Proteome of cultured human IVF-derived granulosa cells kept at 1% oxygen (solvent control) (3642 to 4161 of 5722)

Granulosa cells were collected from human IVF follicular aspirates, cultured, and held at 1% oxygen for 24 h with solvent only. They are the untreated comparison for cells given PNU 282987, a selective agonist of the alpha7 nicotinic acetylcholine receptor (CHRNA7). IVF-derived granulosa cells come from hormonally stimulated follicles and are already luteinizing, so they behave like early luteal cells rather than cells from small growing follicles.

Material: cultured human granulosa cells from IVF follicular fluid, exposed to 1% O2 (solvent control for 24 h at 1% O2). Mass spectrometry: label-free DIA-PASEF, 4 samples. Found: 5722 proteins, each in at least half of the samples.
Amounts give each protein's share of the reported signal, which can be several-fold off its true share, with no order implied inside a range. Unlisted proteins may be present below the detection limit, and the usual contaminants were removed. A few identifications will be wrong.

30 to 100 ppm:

| symbol | name |
| --- | --- |
| ALG6 | Dolichyl pyrophosphate Man9GlcNAc2 alpha-1,3-glucosyltransferase |
| ARHGAP35 | Rho GTPase-activating protein 35 |
| CADM1 | Cell adhesion molecule 1 |
| DHX36 | ATP-dependent DNA/RNA helicase DHX36 |
| DOCK1 | Dedicator of cytokinesis protein 1 |
| EHMT1 | Histone-lysine N-methyltransferase EHMT1 |
| EXD2 | Exonuclease 3'-5' domain-containing protein 2 |
| FAM169A | Soluble lamin-associated protein of 75 kDa |
| HSD3B7 | 3 beta-hydroxysteroid dehydrogenase type 7 |
| IL1RN | Interleukin-1 receptor antagonist protein |
| ITGA2B | Integrin alpha-IIb |
| NFS1 | Cysteine desulfurase |
| NR3C1 | Glucocorticoid receptor |
| OTUD4 | OTU domain-containing protein 4 |
| PIP4P1 | Type 1 phosphatidylinositol 4,5-bisphosphate 4-phosphatase |
| PUM2 | Pumilio homolog 2 |
| RABL2A/RABL2B | Rab-like protein 2A |
| RANBP10 | Ran-binding protein 10 |
| RNF181 | E3 ubiquitin-protein ligase RNF181 |
| SH3BP4 | SH3 domain-binding protein 4 |
| SHMT1 | Serine hydroxymethyltransferase, cytosolic |
| SIGMAR1 | Sigma non-opioid intracellular receptor 1 |
| SPINK5 | Serine protease inhibitor Kazal-type 5 |
| SRPK2 | SRSF protein kinase 2 |
| TBC1D10A | TBC1 domain family member 10A |
| VPS52 | Vacuolar protein sorting-associated protein 52 homolog |

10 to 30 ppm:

| gene name | name |
| --- | --- |
| ACTR10 | Actin-related protein 10 |
| AFF4 | AF4/FMR2 family member 4 |
| AFG2A | ATPase family gene 2 protein homolog A |
| AGRN | Agrin |
| AKAP17A | A-kinase anchor protein 17A |
| AKAP8L | A-kinase anchor protein 8-like |
| ALG13 | UDP-N-acetylglucosamine transferase subunit ALG13 |
| ALG8 | Dolichyl pyrophosphate Glc1Man9GlcNAc2 alpha-1,3-glucosyltransferase |
| AMDHD2 | N-acetylglucosamine-6-phosphate deacetylase |
| ANAPC4 | Anaphase-promoting complex subunit 4 |
| ANAPC7 | Anaphase-promoting complex subunit 7 |
| ANK3 | Ankyrin-3 |
| ANKMY2 | Ankyrin repeat and MYND domain-containing protein 2 |
| ANKRD13A | Ankyrin repeat domain-containing protein 13A |
| ANKRD52 | Serine/threonine-protein phosphatase 6 regulatory ankyrin repeat subunit C |
| ANTXR2 | Anthrax toxin receptor 2 |
| ARAP1 | Arf-GAP with Rho-GAP domain, ANK repeat and PH domain-containing protein 1 |
| ARFRP1 | ADP-ribosylation factor-related protein 1 |
| ARG2 | Arginase-2, mitochondrial |
| ARHGAP12 | Rho GTPase-activating protein 12 |
| ARHGAP45 | Rho GTPase-activating protein 45 |
| ARHGEF17 | Rho guanine nucleotide exchange factor 17 |
| ARHGEF5 | Rho guanine nucleotide exchange factor 5 |
| ARID2 | AT-rich interactive domain-containing protein 2 |
| ARL10 | ADP-ribosylation factor-like protein 10 |
| ARMH3 | Armadillo-like helical domain-containing protein 3 |
| ARMT1 | Damage-control phosphatase ARMT1 |
| ASCC1 | Activating signal cointegrator 1 complex subunit 1 |
| ASPSCR1 | Tether containing UBX domain for GLUT4 |
| ATG9A | Autophagy-related protein 9A |
| ATM | Serine-protein kinase ATM |
| ATP6V0A2 | V-type proton ATPase 116 kDa subunit a 2 |
| ATPAF1 | ATP synthase mitochondrial F1 complex assembly factor 1 |
| ATXN1 | Ataxin-1 |
| ATXN2 | Ataxin-2 |
| BAG5 | BAG family molecular chaperone regulator 5 |
| BCAS3 | BCAS3 microtubule associated cell migration factor |
| BCL10 | B-cell lymphoma/leukemia 10 |
| BCS1L | Mitochondrial chaperone BCS1 |
| BLOC1S1 | Biogenesis of lysosome-related organelles complex 1 subunit 1 |
| BLOC1S3 | Biogenesis of lysosome-related organelles complex 1 subunit 3 |
| BLTP3B | Bridge-like lipid transfer protein family member 3B |
| BORCS6 | BLOC-1-related complex subunit 6 |
| BRCC3 | Lys-63-specific deubiquitinase BRCC36 |
| BRD3 | Bromodomain-containing protein 3 |
| BST1 | ADP-ribosyl cyclase/cyclic ADP-ribose hydrolase 2 |
| BTD | Biotinidase |
| BTN3A3 | Butyrophilin subfamily 3 member A3 |
| BUD13 | BUD13 homolog |
| C12orf57 | Protein C10 |
| C5orf22 | UPF0489 protein C5orf22 |
| C6orf47 | Uncharacterized protein C6orf47 |
| CACHD1 | VWFA and cache domain-containing protein 1 |
| CAMLG | Guided entry of tail-anchored proteins factor CAMLG |
| CAMSAP3 | Calmodulin-regulated spectrin-associated protein 3 |
| CANT1 | Soluble calcium-activated nucleotidase 1 |
| CASP8 | Caspase-8 |
| CBFB | Core-binding factor subunit beta |
| CBL | E3 ubiquitin-protein ligase CBL |
| CCDC186 | Coiled-coil domain-containing protein 186 |
| CCDC51 | Mitochondrial potassium channel |
| CCDC8 | Coiled-coil domain-containing protein 8 |
| CCDC91 | Coiled-coil domain-containing protein 91 |
| CD151 | CD151 antigen |
| CD82 | CD82 antigen |
| CDC26 | Anaphase-promoting complex subunit CDC26 |
| CDC27 | Cell division cycle protein 27 homolog |
| CDC34 | Ubiquitin-conjugating enzyme E2 R1 |
| CDC40 | Pre-mRNA-processing factor 17 |
| CDK4 | Cyclin-dependent kinase 4 |
| CDKAL1 | Threonylcarbamoyladenosine tRNA methylthiotransferase |
| CEP170 | Centrosomal protein of 170 kDa |
| CHCHD6 | MICOS complex subunit MIC25 |
| CHD1L | Chromodomain-helicase-DNA-binding protein 1-like |
| CHST14 | Carbohydrate sulfotransferase 14 |
| CHST3 | Carbohydrate sulfotransferase 3 |
| CHST7 | Carbohydrate sulfotransferase 7 |
| CHTOP | Chromatin target of PRMT1 protein |
| CIAO2A | Cytosolic iron-sulfur assembly component 2A |
| CLASP2 | CLIP-associating protein 2 |
| CLCN3 | H(+)/Cl(-) exchange transporter 3 |
| CLPP | ATP-dependent Clp protease proteolytic subunit, mitochondrial |
| CMC4 | Cx9C motif-containing protein 4 |
| CNOT7 | CCR4-NOT transcription complex subunit 7 |
| COG1 | Conserved oligomeric Golgi complex subunit 1 |
| COG3 | Conserved oligomeric Golgi complex subunit 3 |
| COL18A1 | Collagen alpha-1(XVIII) chain |
| COQ6 | Ubiquinone biosynthesis monooxygenase COQ6, mitochondrial |
| CRAT | Carnitine O-acetyltransferase |
| CREG1 | Protein CREG1 |
| CRELD2 | Protein disulfide isomerase CRELD2 |
| CRIP2 | Cysteine-rich protein 2 |
| CSNK1D | Casein kinase I isoform delta |
| CSNK1E | Casein kinase I isoform epsilon |
| CTBS | Di-N-acetylchitobiase |
| CTSG | Cathepsin G |
| CTSS | Cathepsin S |
| CTTNBP2NL | CTTNBP2 N-terminal-like protein |
| CUSTOS | Protein CUSTOS |
| CYBC1 | Cytochrome b-245 chaperone 1 |
| CYFIP2 | Cytoplasmic FMR1-interacting protein 2 |
| CYLD | Ubiquitin carboxyl-terminal hydrolase CYLD |
| D2HGDH | D-2-hydroxyglutarate dehydrogenase, mitochondrial |
| DAB2 | Disabled homolog 2 |
| DAPK3 | Death-associated protein kinase 3 |
| DCAF1 | DDB1- and CUL4-associated factor 1 |
| DDX31 | ATP-dependent DNA helicase DDX31 |
| DECR2 | Peroxisomal 2,4-dienoyl-CoA reductase [(3E)-enoyl-CoA-producing] |
| DGUOK | Deoxyguanosine kinase, mitochondrial |
| DHPS | Deoxyhypusine synthase |
| DHX38 | Pre-mRNA-splicing factor ATP-dependent RNA helicase PRP16 |
| DNAAF5 | Dynein axonemal assembly factor 5 |
| DNAJC19 | Mitochondrial import inner membrane translocase subunit TIM14 |
| DPH2 | 2-(3-amino-3-carboxypropyl)histidine synthase subunit 2 |
| DPP9 | Dipeptidyl peptidase 9 |
| DPY19L3 | Protein C-mannosyl-transferase DPY19L3 |
| DSCAML1 | Cell adhesion molecule DSCAML1 |
| DTD1 | D-aminoacyl-tRNA deacylase 1 |
| DUSP16 | Dual specificity protein phosphatase 16 |
| EDIL3 | EGF-like repeat and discoidin I-like domain-containing protein 3 |
| EIF2AK3 | Eukaryotic translation initiation factor 2-alpha kinase 3 |
| EIF2D | Eukaryotic translation initiation factor 2D |
| ELAC2 | Zinc phosphodiesterase ELAC protein 2 |
| ELOA | Elongin-A |
| ENDOU | Uridylate-specific endoribonuclease |
| EPN1 | Epsin-1 |
| ERCC1 | DNA excision repair protein ERCC-1 |
| ERCC3 | General transcription and DNA repair factor IIH helicase/translocase subunit XPB |
| ERRFI1 | ERBB receptor feedback inhibitor 1 |
| EXOC6B | Exocyst complex component 6B |
| EXOSC3 | Exosome complex component RRP40 |
| EXOSC4 | Exosome complex component RRP41 |
| FAF1 | FAS-associated factor 1 |
| FAM107B | Protein FAM107B |
| FAM120B | Constitutive coactivator of peroxisome proliferator-activated receptor gamma |
| FAM234B | Protein FAM234B |
| FAM8A1 | Protein FAM8A1 |
| FAM91A1 | Protein FAM91A1 |
| FBLIM1 | Filamin-binding LIM protein 1 |
| FBXO3 | F-box only protein 3 |
| FBXO7 | F-box only protein 7 |
| FBXW8 | F-box/WD repeat-containing protein 8 |
| FCHSD2 | F-BAR and double SH3 domains protein 2 |
| FKRP | Ribitol 5-phosphate transferase FKRP |
| FLVCR1 | Choline/ethanolamine transporter FLVCR1 |
| FMNL3 | Formin-like protein 3 |
| FN3K | Fructosamine-3-kinase |
| FNBP1 | Formin-binding protein 1 |
| FNTB | Protein farnesyltransferase subunit beta |
| FOSB | Protein FosB |
| FRG1 | Protein FRG1 |
| FTSJ1 | tRNA (cytidine(32)/guanosine(34)-2'-O)-methyltransferase |
| FUT11 | GDP-fucose protein O-fucosyltransferase 4 |
| GALT | Galactose-1-phosphate uridylyltransferase |
| GCC1 | GRIP and coiled-coil domain-containing protein 1 |
| GDF7 | Growth/differentiation factor 7 |
| GMDS | GDP-mannose 4,6 dehydratase |
| GNG10 | Guanine nucleotide-binding protein G(I)/G(S)/G(O) subunit gamma-10 |
| GPC1 | Glypican-1 |
| GPR108 | Protein GPR108 |
| GRHL1 | Grainyhead-like protein 1 homolog |
| GSTM1 | Glutathione S-transferase Mu 1 |
| GTF3C4 | General transcription factor 3C polypeptide 4 |
| GUK1 | Guanylate kinase |
| GUSB | Beta-glucuronidase |
| GXYLT1 | Glucoside xylosyltransferase 1 |
| GYG1 | Glycogenin-1 |
| HACL1 | 2-hydroxyacyl-CoA lyase 1 |
| HAX1 | HCLS1-associated protein X-1 |
| HECTD3 | E3 ubiquitin-protein ligase HECTD3 |
| HELZ2 | 3'-5' exoribonuclease HELZ2 |
| HEXIM1 | Protein HEXIM1 |
| HIKESHI | Protein Hikeshi |
| HLTF | Helicase-like transcription factor |
| HMBS | Porphobilinogen deaminase |
| HOMER1 | Homer protein homolog 1 |
| HOMER3 | Homer protein homolog 3 |
| HPS3 | BLOC-2 complex member HPS3 |
| HSPA12A | Heat shock 70 kDa protein 12A |
| HYI | Putative hydroxypyruvate isomerase |
| IGFBP2 | Insulin-like growth factor-binding protein 2 |
| IGFBP3 | Insulin-like growth factor-binding protein 3 |
| IKBKB | Inhibitor of nuclear factor kappa-B kinase subunit beta |
| ILKAP | Integrin-linked kinase-associated serine/threonine phosphatase 2C |
| INTS3 | Integrator complex subunit 3 |
| INTS8 | Integrator complex subunit 8 |
| IRF2BP1 | Interferon regulatory factor 2-binding protein 1 |
| ISCA2 | Iron-sulfur cluster assembly 2 homolog, mitochondrial |
| ITGB2 | Integrin beta-2 |
| ITGB5 | Integrin beta-5 |
| KDM4B | Lysine-specific demethylase 4B |
| KEAP1 | Kelch-like ECH-associated protein 1 |
| KRI1 | Protein KRI1 homolog |
| LGALSL | Galectin-related protein |
| LIMCH1 | LIM and calponin homology domains-containing protein 1 |
| LOXL2 | Lysyl oxidase homolog 2 |
| LPGAT1 | Acyl-CoA:lysophosphatidylglycerol acyltransferase 1 |
| LPIN1 | Phosphatidate phosphatase LPIN1 |
| LPL | Lipoprotein lipase |
| LRAT | Lecithin retinol acyltransferase |
| LRCH3 | DISP complex protein LRCH3 |
| LRCH4 | Leucine-rich repeat and calponin homology domain-containing protein 4 |
| LRRC41 | Leucine-rich repeat-containing protein 41 |
| LTV1 | Protein LTV1 homolog |
| LYN | Tyrosine-protein kinase Lyn |
| MAD2L1 | Mitotic spindle assembly checkpoint protein MAD2A |
| MAN1A2 | Mannosyl-oligosaccharide 1,2-alpha-mannosidase IB |
| MAP3K5 | Mitogen-activated protein kinase kinase kinase 5 |
| MAP3K6 | Mitogen-activated protein kinase kinase kinase 6 |
| MAP4K4 | Mitogen-activated protein kinase kinase kinase kinase 4 |
| MARCHF5 | E3 ubiquitin-protein ligase MARCHF5 |
| MARK2 | Serine/threonine-protein kinase MARK2 |
| MCM3 | DNA replication licensing factor MCM3 |
| MCM3AP | Germinal-center associated nuclear protein |
| MCM4 | DNA replication licensing factor MCM4 |
| MCM6 | DNA replication licensing factor MCM6 |
| MCRIP2 | MAPK regulated corepressor interacting protein 2 |
| MDN1 | Midasin |
| MED14 | Mediator of RNA polymerase II transcription subunit 14 |
| MED25 | Mediator of RNA polymerase II transcription subunit 25 |
| MEGF8 | Multiple epidermal growth factor-like domains protein 8 |
| METTL14 | N(6)-adenosine-methyltransferase non-catalytic subunit METTL14 |
| METTL3 | N(6)-adenosine-methyltransferase catalytic subunit METTL3 |
| MEX3D | RNA-binding protein MEX3D |
| MGAT5 | Alpha-1,6-mannosylglycoprotein 6-beta-N-acetylglucosaminyltransferase A |
| MICAL1 | [F-actin]-monooxygenase MICAL1 |
| MIER1 | Mesoderm induction early response protein 1 |
| MIF4GD | MIF4G domain-containing protein |
| MIPEP | Mitochondrial intermediate peptidase |
| MLYCD | Malonyl-CoA decarboxylase, mitochondrial |
| MOCOS | Molybdenum cofactor sulfurase |
| MPP1 | 55 kDa erythrocyte membrane protein |
| MRPL11 | Large ribosomal subunit protein uL11m |
| MRPL13 | Large ribosomal subunit protein uL13m |
| MRPL2 | Large ribosomal subunit protein uL2m |
| MRPL21 | Large ribosomal subunit protein bL21m |
| MRPL23 | Large ribosomal subunit protein uL23m |
| MRPL41 | Large ribosomal subunit protein mL41 |
| MRPL58 | Large ribosomal subunit protein mL62 |
| MRPS15 | Small ribosomal subunit protein uS15m |
| MRPS31 | Small ribosomal subunit protein mS31 |
| MT-ND2 | NADH-ubiquinone oxidoreductase chain 2 |
| MT-ND5 | NADH-ubiquinone oxidoreductase chain 5 |
| MTA1 | Metastasis-associated protein MTA1 |
| MTA3 | Metastasis-associated protein MTA3 |
| MTFR1L | Mitochondrial fission regulator 1-like |
| MTIF2 | Translation initiation factor IF-2, mitochondrial |
| MTX3 | Metaxin-3 |
| MYO9B | Unconventional myosin-IXb |
| MYZAP | Myocardial zonula adherens protein |
| NAA30 | N-alpha-acetyltransferase 30 |
| NCDN | Neurochondrin |
| NDN | Necdin |
| NDUFB9 | NADH dehydrogenase [ubiquinone] 1 beta subcomplex subunit 9 |
| NDUFS4 | NADH dehydrogenase [ubiquinone] iron-sulfur protein 4, mitochondrial |
| NECAP1 | Adaptin ear-binding coat-associated protein 1 |
| NEDD4L | E3 ubiquitin-protein ligase NEDD4-like |
| NELFE | Negative elongation factor E |
| NFYB | Nuclear transcription factor Y subunit beta |
| NIF3L1 | NIF3-like protein 1 |
| NISCH | Nischarin |
| NKRF | NF-kappa-B-repressing factor |
| NLE1 | Notchless protein homolog 1 |
| NMD3 | 60S ribosomal export protein NMD3 |
| NMES1 | Normal mucosa of esophagus-specific gene 1 protein |
| NMI | N-myc-interactor |
| NMRAL1 | NmrA-like family domain-containing protein 1 |
| NMT2 | Glycylpeptide N-tetradecanoyltransferase 2 |
| NOL6 | Nucleolar protein 6 |
| NQO2 | Ribosyldihydronicotinamide dehydrogenase [quinone] |
| NSA2 | Ribosome biogenesis protein NSA2 homolog |
| NT5C3A | Cytosolic 5'-nucleotidase 3A |
| NUDCD3 | NudC domain-containing protein 3 |
| NUMBL | Numb-like protein |
| NUP50 | Nuclear pore complex protein Nup50 |
| NUP58 | Nucleoporin p58/p45 |
| OCLN | Occludin |
| OSBPL2 | Oxysterol-binding protein-related protein 2 |
| OSBPL9 | Oxysterol-binding protein-related protein 9 |
| OSMR | Oncostatin-M-specific receptor subunit beta |
| OTUD6B | Deubiquitinase OTUD6B |
| OTULIN | Ubiquitin thioesterase otulin |
| P0DOX5 | Immunoglobulin gamma-1 heavy chain |
| PANK4 | 4'-phosphopantetheine phosphatase |
| PARD3 | Partitioning defective 3 homolog |
| PARN | Poly(A)-specific ribonuclease PARN |
| PATL1 | Protein PAT1 homolog 1 |
| PAWR | PRKC apoptosis WT1 regulator protein |
| PBRM1 | Protein polybromo-1 |
| PCID2 | PCI domain-containing protein 2 |
| PDLIM2 | PDZ and LIM domain protein 2 |
| PDRG1 | p53 and DNA damage-regulated protein 1 |
| PEAK1 | Inactive tyrosine-protein kinase PEAK1 |
| PEF1 | Peflin |
| PHF10 | PHD finger protein 10 |
| PHF23 | PHD finger protein 23 |
| PHKA2 | Phosphorylase b kinase regulatory subunit alpha, liver isoform |
| PHLDB2 | Pleckstrin homology-like domain family B member 2 |
| PHYH | Phytanoyl-CoA dioxygenase, peroxisomal |
| PIGG | GPI ethanolamine phosphate transferase 2, catalytic subunit |
| PIN1 | Peptidyl-prolyl cis-trans isomerase NIMA-interacting 1 |
| PITPNM1 | Membrane-associated phosphatidylinositol transfer protein 1 |
| PLEKHM2 | Pleckstrin homology domain-containing family M member 2 |
| PLP1 | Myelin proteolipid protein |
| POGLUT2 | Protein O-glucosyltransferase 2 |
| POLD1 | DNA polymerase delta catalytic subunit |
| POLR2G | DNA-directed RNA polymerase II subunit RPB7 |
| POLR3A | DNA-directed RNA polymerase III subunit RPC1 |
| POLR3C | DNA-directed RNA polymerase III subunit RPC3 |
| POMGNT2 | Protein O-linked-mannose beta-1,4-N-acetylglucosaminyltransferase 2 |
| PPIL3 | Peptidyl-prolyl cis-trans isomerase-like 3 |
| PPM1B | Protein phosphatase 1B |
| PPM1F | Protein phosphatase 1F |
| PPP1R18 | Phostensin |
| PPP1R3G | Protein phosphatase 1 regulatory subunit 3G |
| PPP2R5A | Serine/threonine-protein phosphatase 2A 56 kDa regulatory subunit alpha isoform |
| PPP2R5B | Serine/threonine-protein phosphatase 2A 56 kDa regulatory subunit beta isoform |
| PPP3CB | Serine/threonine-protein phosphatase 2B catalytic subunit beta isoform |
| PPP3CC | Serine/threonine-protein phosphatase 2B catalytic subunit gamma isoform |
| PPP4R3B | Serine/threonine-protein phosphatase 4 regulatory subunit 3B |
| PRP4K | Serine/threonine-protein kinase PRP4 homolog |
| PSAT1 | Phosphoserine aminotransferase |
| PTER | N-acetyltaurine hydrolase |
| PTGES2 | Prostaglandin E synthase 2 |
| PTGIS | Prostacyclin synthase |
| PTPN6 | Tyrosine-protein phosphatase non-receptor type 6 |
| PTPRM | Receptor-type tyrosine-protein phosphatase mu |
| PUM3 | Pumilio homolog 3 |
| PUS1 | Pseudouridylate synthase 1 homolog |
| PUS7L | Pseudouridylate synthase PUS7L |
| QRICH1 | Transcriptional regulator QRICH1 |
| RAB11FIP1 | Rab11 family-interacting protein 1 |
| RAB11FIP5 | Rab11 family-interacting protein 5 |
| RAB12 | Ras-related protein Rab-12 |
| RALGAPA2 | Ral GTPase-activating protein subunit alpha-2 |
| RBM22 | Pre-mRNA-splicing factor RBM22 |
| RBM33 | RNA-binding protein 33 |
| RBM34 | RNA-binding protein 34 |
| RBPJ | Recombining binding protein suppressor of hairless |
| REPS1 | RalBP1-associated Eps domain-containing protein 1 |
| REXO4 | RNA exonuclease 4 |
| RFC3 | Replication factor C subunit 3 |
| RHBDF2 | Inactive rhomboid protein 2 |
| RHOBTB3 | Rho-related BTB domain-containing protein 3 |
| RMC1 | Regulator of MON1-CCZ1 complex |
| RNF113A | E3 ubiquitin-protein ligase RNF113A |
| RNF114 | E3 ubiquitin-protein ligase RNF114 |
| RNF170 | E3 ubiquitin-protein ligase RNF170 |
| RNF20 | E3 ubiquitin-protein ligase BRE1A |
| RNF31 | E3 ubiquitin-protein ligase RNF31 |
| RPTOR | Regulatory-associated protein of mTOR |
| RRAGC | Ras-related GTP-binding protein C |
| RRP8 | Ribosomal RNA-processing protein 8 |
| RS1 | Retinoschisin |
| RUNX1 | Runt-related transcription factor 1 |
| SAMD9 | Sterile alpha motif domain-containing protein 9 |
| SAR1B | Small COPII coat GTPase SAR1B |
| SCAF8 | SR-related and CTD-associated factor 8 |
| SCRN3 | Secernin-3 |
| SCYL2 | SCY1-like protein 2 |
| SCYL3 | Protein-associating with the carboxyl-terminal domain of ezrin |
| SDC4 | Syndecan-4 |
| SDE2 | Splicing regulator SDE2 |
| SETD3 | Actin-histidine N-methyltransferase |
| SFT2D3 | Vesicle transport protein SFT2C |
| SH3KBP1 | SH3 domain-containing kinase-binding protein 1 |
| SHC1 | SHC-transforming protein 1 |
| SIK3 | Serine/threonine-protein kinase SIK3 |
| SLC25A12 | Electrogenic aspartate/glutamate antiporter SLC25A12, mitochondrial |
| SLC25A20 | Mitochondrial carnitine/acylcarnitine carrier protein |
| SLC26A11 | Sodium-independent sulfate anion transporter |
| SLC26A2 | Sulfate transporter |
| SLC29A1 | Equilibrative nucleoside transporter 1 |
| SLC66A3 | Solute carrier family 66 member 3 |
| SLMAP | Sarcolemmal membrane-associated protein |
| SMAP2 | Stromal membrane-associated protein 2 |
| SMARCD1 | SWI/SNF-related matrix-associated actin-dependent regulator of chromatin subfamily D member 1 |
| SMNDC1 | Survival of motor neuron-related-splicing factor 30 |
| SMPD4 | Sphingomyelin phosphodiesterase 4 |
| SMYD3 | Histone-lysine N-methyltransferase SMYD3 |
| SNAPIN | SNARE-associated protein Snapin |
| SNF8 | Vacuolar-sorting protein SNF8 |
| SNRPGP15/SNRPG | Putative small nuclear ribonucleoprotein G-like protein 15 |
| SNTA1 | Alpha-1-syntrophin |
| SNUPN | Snurportin-1 |
| SNX15 | Sorting nexin-15 |
| SPECC1L | Cytospin-A |
| SPINT2 | Kunitz-type protease inhibitor 2 |
| SPOCK2 | Testican-2 |
| SRSF5 | Serine/arginine-rich splicing factor 5 |
| ST3GAL2 | CMP-N-acetylneuraminate-beta-galactosamide-alpha-2,3-sialyltransferase 2 |
| STAG1 | Cohesin subunit SA-1 |
| STAG2 | Cohesin subunit SA-2 |
| STARD10 | START domain-containing protein 10 |
| STAT6 | Signal transducer and activator of transcription 6 |
| STIM2 | Stromal interaction molecule 2 |
| STRN4 | Striatin-4 |
| STXBP5 | Syntaxin-binding protein 5 |
| SUCO | SUN domain-containing ossification factor |
| SUGP1 | SURP and G-patch domain-containing protein 1 |
| SURF1 | Surfeit locus protein 1 |
| SURF6 | Surfeit locus protein 6 |
| SYNJ2BP | Synaptojanin-2-binding protein |
| TACO1 | Translational activator of cytochrome c oxidase 1 |
| TANC1 | Protein TANC1 |
| TAOK1 | Serine/threonine-protein kinase TAO1 |
| TAOK2 | Serine/threonine-protein kinase TAO2 |
| TAPBPL | Tapasin-related protein |
| TATDN1 | Deoxyribonuclease TATDN1 |
| TBC1D10B | TBC1 domain family member 10B |
| TBC1D2B | TBC1 domain family member 2B |
| TBC1D8B | TBC1 domain family member 8B |
| TBL1X | F-box-like/WD repeat-containing protein TBL1X |
| TCAF2 | TRPM8 channel-associated factor 2 |
| TCEA3 | Transcription elongation factor A protein 3 |
| TFPI | Tissue factor pathway inhibitor |
| TGFBR3 | Transforming growth factor beta receptor type 3 |
| THNSL1 | Threonine synthase-like 1 |
| THOC3 | THO complex subunit 3 |
| TJP2 | Tight junction protein 2 |
| TMBIM1 | Protein lifeguard 3 |
| TMEM131 | Transmembrane protein 131 |
| TMEM200A | Transmembrane protein 200A |
| TMEM259 | Membralin |
| TMLHE | Trimethyllysine dioxygenase, mitochondrial |
| TNIP1 | TNFAIP3-interacting protein 1 |
| TOMM22 | Mitochondrial import receptor subunit TOM22 homolog |
| TP53BP2 | Apoptosis-stimulating of p53 protein 2 |
| TRABD | TraB domain-containing protein |
| TRAPPC10 | Trafficking protein particle complex subunit 10 |
| TRAPPC8 | Trafficking protein particle complex subunit 8 |
| TRIM11 | E3 ubiquitin-protein ligase TRIM11 |
| TRIM13 | E3 ubiquitin-protein ligase TRIM13 |
| TRIM32 | E3 ubiquitin-protein ligase TRIM32 |
| TRIM4 | E3 ubiquitin-protein ligase TRIM4 |
| TRIO | Triple functional domain protein |
| TRMT2A | tRNA (uracil-5-)-methyltransferase homolog A |
| TRMT6 | tRNA (adenine(58)-N(1))-methyltransferase non-catalytic subunit TRM6 |
| TRRAP | Transformation/transcription domain-associated protein |
| TRUB1 | Pseudouridylate synthase TRUB1 |
| TSC2 | Tuberin |
| TTC17 | Tetratricopeptide repeat protein 17 |
| TTC39C | Tetratricopeptide repeat protein 39C |
| TTC4 | Tetratricopeptide repeat protein 4 |
| TTC9C | Tetratricopeptide repeat protein 9C |
| TUBGCP2 | Gamma-tubulin complex component 2 |
| TXLNG | Gamma-taxilin |
| TXNIP | Thioredoxin-interacting protein |
| UBA7 | Ubiquitin-like modifier-activating enzyme 7 |
| UBE2L6 | Ubiquitin/ISG15-conjugating enzyme E2 L6 |
| UBE2Q1 | Ubiquitin-conjugating enzyme E2 Q1 |
| UBE2Z | Ubiquitin-conjugating enzyme E2 Z |
| UBE4B | Ubiquitin conjugation factor E4 B |
| UBQLN2 | Ubiquilin-2 |
| URB1 | Nucleolar pre-ribosomal-associated protein 1 |
| URI1 | Unconventional prefoldin RPB5 interactor 1 |
| USP24 | Ubiquitin carboxyl-terminal hydrolase 24 |
| USP28 | Ubiquitin carboxyl-terminal hydrolase 28 |
| UTP14A | U3 small nucleolar RNA-associated protein 14 homolog A |
| UTP20 | Small subunit processome component 20 homolog |
| UXT | Protein UXT |
| VCPIP1 | Deubiquitinating protein VCPIP1 |
| VPS13A | Intermembrane lipid transfer protein VPS13A |
| VPS18 | Vacuolar protein sorting-associated protein 18 homolog |
| VPS33B | Vacuolar protein sorting-associated protein 33B |
| VPS35L | VPS35 endosomal protein-sorting factor-like |
| VPS36 | Vacuolar protein-sorting-associated protein 36 |
| VPS4A | Vacuolar protein sorting-associated protein 4A |
| WAC | WW domain-containing adapter protein with coiled-coil |
| WARS2 | Tryptophan--tRNA ligase, mitochondrial |
| WASF1 | Actin-binding protein WASF1 |
| WASF2 | Actin-binding protein WASF2 |
| WDR6 | tRNA (34-2'-O)-methyltransferase regulator WDR6 |
| WDR70 | WD repeat-containing protein 70 |
| WDR91 | WD repeat-containing protein 91 |
| WIPF3 | WAS/WASL-interacting protein family member 3 |
| WIZ | Protein Wiz |
| WNT5A | Protein Wnt-5a |
| WWTR1 | WW domain-containing transcription regulator protein 1 |
| XIRP1 | Xin actin-binding repeat-containing protein 1 |
| XPO5 | Exportin-5 |
| YOD1 | Ubiquitin thioesterase OTU1 |
| YPEL5 | Protein yippee-like 5 |
| ZC3H15 | Zinc finger CCCH domain-containing protein 15 |
| ZC3HAV1L | Zinc finger CCCH-type antiviral protein 1-like |
| ZDHHC3 | Palmitoyltransferase ZDHHC3 |
| ZFYVE16 | Zinc finger FYVE domain-containing protein 16 |
| ZMYM3 | Zinc finger MYM-type protein 3 |
| ZNF24 | Zinc finger protein 24 |
| ZNF280D | Zinc finger protein 280D |
| ZNF667 | Zinc finger protein 667 |
| ZNG1A | Zinc-regulated GTPase metalloprotein activator 1A |
| ZSWIM8 | Zinc finger SWIM domain-containing protein 8 |
| ZZEF1 | Zinc finger ZZ-type and EF-hand domain-containing protein 1 |